Ras GTPase-activating-like protein IQG1 (IQG1), Saccharomyces cerevisiae

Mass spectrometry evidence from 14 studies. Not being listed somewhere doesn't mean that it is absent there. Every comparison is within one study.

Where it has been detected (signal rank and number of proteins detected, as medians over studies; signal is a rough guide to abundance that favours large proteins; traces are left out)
- cultured cells: #1700 of 3800 (11 studies, middle half 1400 to 2200)

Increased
- rpn4 deletion vs wild type, both untreated, in wild-type Saccharomyces cerevisiae cells grown in SCD medium: quantified only in rpn4 untreated (n=4)

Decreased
- tunicamycin (4 h) vs untreated, in rpn4 deletion cells, in wild-type Saccharomyces cerevisiae cells grown in SCD medium: 3.4-fold (n=4)

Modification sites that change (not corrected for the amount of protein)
- S268 phosphorylation (Q12280): rim15 deletion vs wild type, both treated with rapamycin for 1 h, in Saccharomyces cerevisiae cells grown in synthetic dextrose complete medium: 2.6-fold higher (n=3)
- S354 phosphorylation (Q12280): nitrogen starvation vs exponential growth, wild type, in Saccharomyces cerevisiae wild-type cells grown in synthetic dextrose complete medium: 1.8-fold lower (n=6)
- S362 phosphorylation (Q12280): nitrogen starvation vs exponential growth, wild type, in Saccharomyces cerevisiae wild-type cells grown in synthetic dextrose complete medium: 1.8-fold lower (n=6)
- S365 phosphorylation (Q12280): heat shock vs exponential growth, both untreated, in Saccharomyces cerevisiae cells grown in SD medium: quantified only in exponential untreated (n=3)
- S365 phosphorylation (Q12280): nitrogen starvation vs exponential growth, wild type, in Saccharomyces cerevisiae wild-type cells grown in synthetic dextrose complete medium: 1.6-fold lower (n=6)
- S43 phosphorylation (Q12280): nitrogen starvation vs exponential growth, wild type, in Saccharomyces cerevisiae wild-type cells grown in synthetic dextrose complete medium: 3.3-fold lower (n=6)
- S49 phosphorylation (Q12280): nitrogen starvation vs exponential growth, wild type, in Saccharomyces cerevisiae wild-type cells grown in synthetic dextrose complete medium: 1.8-fold lower (n=6)
- S63 phosphorylation (Q12280): nitrogen starvation vs exponential growth, wild type, in Saccharomyces cerevisiae wild-type cells grown in synthetic dextrose complete medium: 3.5-fold lower (n=6)
- S7 phosphorylation (Q12280): nitrogen starvation vs exponential growth, wild type, in Saccharomyces cerevisiae wild-type cells grown in synthetic dextrose complete medium: 1.9-fold lower (n=6)
- T264 phosphorylation (Q12280): rapamycin for 1 h vs untreated, in npr1 deletion cells, in Saccharomyces cerevisiae cells grown in synthetic dextrose complete medium: 1.7-fold higher (n=3)
- T30 phosphorylation (Q12280): nitrogen starvation vs exponential growth, wild type, in Saccharomyces cerevisiae wild-type cells grown in synthetic dextrose complete medium: 3.4-fold lower (n=6)
- T315 and/or S317 phosphorylation (Q12280): nitrogen starvation vs exponential growth, wild type, in Saccharomyces cerevisiae wild-type cells grown in synthetic dextrose complete medium: 2.9-fold lower (n=6)